enoyl-[acyl-carrier-protein] reductase (NADH) (VIT_08s0007g06390) in Vitis vinifera

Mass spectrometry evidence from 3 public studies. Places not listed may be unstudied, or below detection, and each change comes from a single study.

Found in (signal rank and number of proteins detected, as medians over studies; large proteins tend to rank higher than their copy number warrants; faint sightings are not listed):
• leaf petiole: #300 of 3900 (1 study)
• leaf petiole (Vitis vinifera with Grapevine red blotch virus): #350 of 4000 (1 study)
• leaf (Vitis vinifera with Grapevine red blotch virus): #360 of 3000 (1 study)
• leaf: #360 of 2900 (1 study)
• berry skin (Vitis vinifera with Vitis labrusca): #230 of 820 (1 study)
• young leaf: #420 of 2400 (1 study)
• young leaf (Vitis vinifera with Grapevine red blotch virus): #430 of 2400 (1 study)
• berry skin (Vitis vinifera with Vitis berlandieri with Vitis riparia): #500 of 1000 (1 study)
• berry skin: #500 of 1000 (1 study)
• berry mesocarp: #860 of 1400 (1 study)